== CG14261 Uncharacterized protein, isoform G, Drosophila melanogaster [A0A0B4LHR8] ==

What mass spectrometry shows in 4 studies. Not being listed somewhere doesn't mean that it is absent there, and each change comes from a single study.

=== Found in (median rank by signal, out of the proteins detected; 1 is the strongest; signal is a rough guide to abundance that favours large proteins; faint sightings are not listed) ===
* prepupa	no. 2400 of 6900 (1 study)
* larva	no. 2300 of 5000 (1 study)
* S2R+ cells	no. 2300 of 4200 (1 study)

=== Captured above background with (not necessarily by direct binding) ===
* active TurboID-Rab2 Q65L vs inactive TurboID-Rab2 S20N — streptavidin pull-downs of biotinylated proteins from flies with pan-neuronal expression of TurboID-Rab2 — 45-fold (n=4)
* MIM-Emerald pull-down vs yw control pull-down — anti-GFP pull-downs from salivary glands of third instar Drosophila melanogaster larvae — quantified only in MIM-Emerald (n=4)